**Proteome of wild-type Bacillus subtilis growing exponentially in LB (1 to 212 of 1699)**

Wild-type Bacillus subtilis cells were grown in rich LB medium to mid-exponential phase, washed, lysed in urea and digested for label-free shotgun proteomics. The sample is the whole-cell proteome of a growing Gram-positive soil bacterium.

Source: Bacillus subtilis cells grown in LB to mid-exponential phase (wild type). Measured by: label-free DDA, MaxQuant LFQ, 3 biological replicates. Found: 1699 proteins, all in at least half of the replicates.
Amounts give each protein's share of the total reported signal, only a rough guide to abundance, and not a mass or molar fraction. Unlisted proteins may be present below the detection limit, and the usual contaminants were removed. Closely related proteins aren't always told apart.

• tuf, Elongation factor Tu	4.1%
• fusA, Elongation factor G	2.4%
• pdhB, Pyruvate dehydrogenase E1 component subunit beta	1.6%
• pdhC, Dihydrolipoyllysine-residue acetyltransferase component of pyruvate dehydrogenase complex	1.5%
• rpsE, Small ribosomal subunit protein uS5	1.4%
• gapA, Glyceraldehyde-3-phosphate dehydrogenase 1	1.4%
• pdhD, Dihydrolipoyl dehydrogenase	1.3%
• rplL, Large ribosomal subunit protein bL12	1.3%
• rplE, Large ribosomal subunit protein uL5	1.2%
• rpsD, Small ribosomal subunit protein uS4	1.2%
• rpsB, Small ribosomal subunit protein uS2	1.2%
• eno, Enolase	1.1%
• rpsC, Small ribosomal subunit protein uS3	1.1%
• pdhA, Pyruvate dehydrogenase E1 component subunit alpha	1%
• tsf, Elongation factor Ts	0.97%
• fbaA, Probable fructose-bisphosphate aldolase	0.96%
• atpD, ATP synthase subunit beta	0.96%
• hbs, DNA-binding protein HU 1	0.89%
• rplF, Large ribosomal subunit protein uL6	0.88%
• rpsG, Small ribosomal subunit protein uS7	0.84%
• rplA, Large ribosomal subunit protein uL1	0.82%
• srfAB, Surfactin synthase subunit 2	0.79%
• rpoC, DNA-directed RNA polymerase subunit beta'	0.77%
• rpsH, Small ribosomal subunit protein uS8	0.73%
• rpsS, Small ribosomal subunit protein uS19	0.72%
• tig, Trigger factor	0.71%
• ackA, Acetate kinase	0.68%
• ptsI, Phosphoenolpyruvate-protein phosphotransferase	0.67%
• groEL, Chaperonin GroEL	0.67%
• rplB, Large ribosomal subunit protein uL2	0.67%
• pta, Phosphate acetyltransferase	0.6%
• guaB, Inosine-5'-monophosphate dehydrogenase	0.58%
• yjlD, NADH dehydrogenase-like protein YjlD	0.58%
• dnaK, Chaperone protein DnaK	0.56%
• sufC, Vegetative protein 296	0.55%
• rplJ, Large ribosomal subunit protein uL10	0.55%
• pgk, Phosphoglycerate kinase	0.54%
• guaA, GMP synthase [glutamine-hydrolyzing]	0.53%
• hag, Flagellin	0.53%
• pyk, Pyruvate kinase	0.53%
• rplS, Large ribosomal subunit protein bL19	0.52%
• rplV, Large ribosomal subunit protein uL22	0.52%
• srfAA, Surfactin synthase subunit 1	0.51%
• rplM, Large ribosomal subunit protein uL13	0.51%
• atpA, ATP synthase subunit alpha	0.51%
• glnA, Glutamine synthetase	0.5%
• tkt, Transketolase	0.5%
• rplK, Large ribosomal subunit protein uL11	0.5%
• rplC, Large ribosomal subunit protein uL3	0.5%
• rpoB, DNA-directed RNA polymerase subunit beta	0.48%
• rpsK, Small ribosomal subunit protein uS11	0.47%
• tal, Transaldolase	0.46%
• rplD, Large ribosomal subunit protein uL4	0.46%
• rpsJ, Small ribosomal subunit protein uS10	0.44%
• rplQ, Large ribosomal subunit protein bL17	0.43%
• pyrG, CTP synthase	0.42%
• sodA, Superoxide dismutase [Mn]	0.42%
• murAA, UDP-N-acetylglucosamine 1-carboxyvinyltransferase 1	0.42%
• rplX, Large ribosomal subunit protein uL24	0.42%
• sufD, Iron-sulfur cluster assembly protein SufD	0.4%
• icd, Isocitrate dehydrogenase [NADP]	0.4%
• prs, Ribose-phosphate pyrophosphokinase	0.38%
• rplP, Large ribosomal subunit protein uL16	0.37%
• rplW, Large ribosomal subunit protein uL23	0.37%
• cshA, DEAD-box ATP-dependent RNA helicase CshA	0.37%
• rpsP, Small ribosomal subunit protein bS16	0.37%
• glpD, Aerobic glycerol-3-phosphate dehydrogenase	0.36%
• rplN, Large ribosomal subunit protein uL14	0.36%
• pgi, Glucose-6-phosphate isomerase	0.35%
• pyrAB, Carbamoyl phosphate synthase pyrimidine-specific large chain	0.35%
• rpsF, Small ribosomal subunit protein bS6	0.35%
• odhA, 2-oxoglutarate dehydrogenase E1 component	0.34%
• ahpC, Alkyl hydroperoxide reductase C	0.32%
• treA, Trehalose-6-phosphate hydrolase	0.31%
• tpiA, Triosephosphate isomerase	0.31%
• rplO, Large ribosomal subunit protein uL15	0.3%
• sdhA, Succinate dehydrogenase flavoprotein subunit	0.3%
• asnS, Asparagine--tRNA ligase	0.3%
• yjlC, Uncharacterized protein YjlC	0.3%
• pnp, Polyribonucleotide nucleotidyltransferase	0.29%
• rpsL, Small ribosomal subunit protein uS12	0.29%
• mdh, Malate dehydrogenase	0.29%
• gndA, 6-phosphogluconate dehydrogenase, NADP(+)-dependent, decarboxylating	0.29%
• ptsH, Phosphocarrier protein HPr	0.28%
• ppaC, Manganese-dependent inorganic pyrophosphatase	0.28%
• ald, Alanine dehydrogenase	0.28%
• ansB, Aspartate ammonia-lyase	0.27%
• bipA, Large ribosomal subunit assembly factor BipA	0.27%
• glyA, Serine hydroxymethyltransferase	0.27%
• rpoA, DNA-directed RNA polymerase subunit alpha	0.27%
• sufB, Iron-sulfur cluster assembly protein SufB	0.27%
• tyrS1, Tyrosine--tRNA ligase 1	0.26%
• infB, Translation initiation factor IF-2	0.26%
• dltA, D-alanine--D-alanyl carrier protein ligase	0.26%
• ypfD, Small ribosomal subunit protein bS1 homolog	0.26%
• yumC, Ferredoxin--NADP reductase 2	0.26%
• yvgN, Glyoxal reductase	0.26%
• asnB, Asparagine synthetase [glutamine-hydrolyzing] 1	0.25%
• citB, Aconitate hydratase A	0.25%
• fabI, Enoyl-[acyl-carrier-protein] reductase [NADH] FabI	0.25%
• rpsO, Small ribosomal subunit protein uS15	0.24%
• sucC, Succinate--CoA ligase [ADP-forming] subunit beta	0.24%
• spo0M, Sporulation-control protein spo0M	0.23%
• metK, S-adenosylmethionine synthase	0.23%
• pfkA, ATP-dependent 6-phosphofructokinase	0.23%
• pheT, Phenylalanine--tRNA ligase beta subunit	0.23%
• yugI, General stress protein 13	0.23%
• glpK, Glycerol kinase	0.22%
• rplR, Large ribosomal subunit protein uL18	0.22%
• aroA, Protein AroA(G)	0.22%
• gpmI, 2,3-bisphosphoglycerate-independent phosphoglycerate mutase	0.22%
• rplT, Large ribosomal subunit protein bL20	0.22%
• adk, Adenylate kinase	0.21%
• gatA, Glutamyl-tRNA(Gln) amidotransferase subunit A	0.21%
• zwf, Glucose-6-phosphate 1-dehydrogenase	0.21%
• odhB, Dihydrolipoyllysine-residue succinyltransferase component of 2-oxoglutarate dehydrogenase complex	0.21%
• upp, Uracil phosphoribosyltransferase	0.21%
• clpX, ATP-dependent Clp protease ATP-binding subunit ClpX	0.21%
• glmS, Glutamine--fructose-6-phosphate aminotransferase [isomerizing]	0.21%
• fumC, Fumarate hydratase class II	0.2%
• rpsM, Small ribosomal subunit protein uS13	0.2%
• thrS, Threonine--tRNA ligase 1	0.2%
• aspB, Aspartate aminotransferase	0.2%
• gtaB, UTP--glucose-1-phosphate uridylyltransferase	0.2%
• ppiB, Peptidyl-prolyl cis-trans isomerase B	0.2%
• sucD, Succinate--CoA ligase [ADP-forming] subunit alpha	0.2%
• lysS, Lysine--tRNA ligase	0.19%
• gudB, Cryptic catabolic NAD-specific glutamate dehydrogenase GudB	0.19%
• dapA, 4-hydroxy-tetrahydrodipicolinate synthase	0.19%
• rpmA, Large ribosomal subunit protein bL27	0.19%
• manA, Mannose-6-phosphate isomerase ManA	0.19%
• rpsQ, Small ribosomal subunit protein uS17	0.18%
• groES, Co-chaperonin GroES	0.18%
• gatB, Aspartyl/glutamyl-tRNA(Asn/Gln) amidotransferase subunit B	0.18%
• rpmD, Large ribosomal subunit protein uL30	0.18%
• leuS, Leucine--tRNA ligase	0.18%
• mreB, Cell shape-determining protein MreB	0.18%
• ftsH, ATP-dependent zinc metalloprotease FtsH	0.18%
• glyS, Glycine--tRNA ligase beta subunit	0.18%
• rnjA, Ribonuclease J1	0.18%
• bdhA, (R,R)-butanediol dehydrogenase	0.18%
• mleA, NAD-dependent malic enzyme 1	0.18%
• valS, Valine--tRNA ligase	0.17%
• rpmC, Large ribosomal subunit protein uL29	0.17%
• argS, Arginine--tRNA ligase	0.17%
• alaS, Alanine--tRNA ligase	0.17%
• asd, Aspartate-semialdehyde dehydrogenase	0.17%
• proS, Proline--tRNA ligase	0.17%
• rnjB, Ribonuclease J2	0.16%
• pdxS, Pyridoxal 5'-phosphate synthase subunit PdxS	0.16%
• srfAC, Surfactin synthase subunit 3	0.16%
• cysK, Cysteine synthase	0.16%
• abrB, Transition state regulatory protein AbrB	0.16%
• ileS, Isoleucine--tRNA ligase	0.15%
• purA, Adenylosuccinate synthetase	0.15%
• ansA, L-asparaginase 1	0.15%
• pyc, Pyruvate carboxylase	0.15%
• mbl, Cell shape-determining protein Mbl	0.15%
• infC, Translation initiation factor IF-3	0.15%
• drm, Phosphopentomutase	0.15%
• clpP, ATP-dependent Clp protease proteolytic subunit	0.14%
• ytsJ, Bifunctional malic/malolactic enzyme	0.14%
• rbsA, Ribose import ATP-binding protein RbsA	0.14%
• pyrC, Dihydroorotase	0.14%
• codY, Global transcriptional regulator CodY	0.14%
• frr, Ribosome-recycling factor	0.14%
• cspB, Cold shock protein CspB	0.14%
• fabF, 3-oxoacyl-[acyl-carrier-protein] synthase 2	0.13%
• ptsG, PTS system glucose-specific EIICBA component	0.13%
• tpx, Thiol peroxidase	0.13%
• secA, Protein translocase subunit SecA	0.13%
• ykpA, Uncharacterized ABC transporter ATP-binding protein YkpA	0.13%
• yheA, UPF0342 protein YheA	0.13%
• clpC, Negative regulator of genetic competence ClpC/MecB	0.13%
• prsA, Foldase protein PrsA	0.13%
• rplI, Large ribosomal subunit protein bL9	0.13%
• hprT, Hypoxanthine-guanine phosphoribosyltransferase	0.13%
• gltX, Glutamate--tRNA ligase	0.13%
• ftsZ, Cell division protein FtsZ	0.13%
• manP, PTS system mannose-specific EIIBCA component	0.13%
• wapI, Immunity protein WapI	0.13%
• speB, Agmatinase	0.13%
• mtlD, Mannitol-1-phosphate 5-dehydrogenase	0.12%
• glmM, Phosphoglucosamine mutase	0.12%
• rplU, Large ribosomal subunit protein bL21	0.12%
• yoxD, Uncharacterized oxidoreductase YoxD	0.12%
• nusA, Transcription termination/antitermination protein NusA	0.12%
• serA, D-3-phosphoglycerate dehydrogenase	0.12%
• dapH, 2,3,4,5-tetrahydropyridine-2,6-dicarboxylate N-acetyltransferase	0.11%
• murC, UDP-N-acetylmuramate--L-alanine ligase	0.11%
• degU, Transcriptional regulatory protein DegU	0.11%
• rpmJ, Large ribosomal subunit protein bL36	0.11%
• ychF, Ribosome-binding ATPase YchF	0.11%
• speE, Polyamine aminopropyltransferase	0.11%
• nadE, NH(3)-dependent NAD(+) synthetase	0.11%
• qoxA, Quinol oxidase subunit 2	0.11%
• rpsI, Small ribosomal subunit protein uS9	0.11%
• bglA, Aryl-phospho-beta-D-glucosidase BglA	0.11%
• ccpA, Catabolite control protein A	0.11%
• infA, Translation initiation factor IF-1	0.11%
• ahpF, NADH dehydrogenase	0.1%
• pyrAA, Carbamoyl phosphate synthase pyrimidine-specific small chain	0.1%
• accC1, Biotin carboxylase 1	0.1%
• trmFO, Methylenetetrahydrofolate--tRNA-(uracil-5-)-methyltransferase TrmFO	0.1%
• rpmE, Large ribosomal subunit protein bL31	0.1%
• deoC, Deoxyribose-phosphate aldolase	0.1%
• trxA, Thioredoxin	0.1%
• yxkC, Uncharacterized protein YxkC	0.1%
• sufS, Cysteine desulfurase SufS	0.1%
• ndk, Nucleoside diphosphate kinase	0.1%
• gntZ, 6-phosphogluconate dehydrogenase, NAD(+)-dependent, decarboxylating	0.1%
• yxeB, Iron(3+)-hydroxamate-binding protein YxeB	0.097%

Translation elongation factors, ribosomal proteins, the pyruvate dehydrogenase complex and glycolytic enzymes such as GAPDH and enolase dominate the top, as expected for fast-growing cells. Surfactin synthase subunits and flagellin also rank highly, reflecting B. subtilis' lipopeptide synthesis and motility machinery.